Vacuolar membrane protease (9G6.250), Neurospora crassa [Q1K7M0]

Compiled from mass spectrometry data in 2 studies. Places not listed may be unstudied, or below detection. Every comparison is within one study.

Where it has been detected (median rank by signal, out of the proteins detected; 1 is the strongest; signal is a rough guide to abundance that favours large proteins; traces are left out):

* mycelium | #1700 of 3600 (1 study)
* conidia | #1900 of 3600 (1 study)
* cultured cells | #1900 of 3600 (1 study)